nadK, NAD kinase in Pseudomonas entomophila

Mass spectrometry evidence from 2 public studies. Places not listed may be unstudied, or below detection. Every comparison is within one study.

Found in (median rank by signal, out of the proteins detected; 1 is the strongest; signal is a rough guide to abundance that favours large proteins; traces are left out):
  cultured cells	no. 1400 of 3200 (1 study)
  gut (Drosophila melanogaster with Pseudomonas entomophila)	no. 2700 of 4900 (1 study)

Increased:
  dissected guts of adult male Drosophila melanogaster; P. entomophila infection (6 h) vs uninfected: quantified only in male 6 h infected (n=5)
  dissected guts of adult female Drosophila melanogaster; P. entomophila infection (16 h) vs uninfected: quantified only in female 16 h infected (n=5)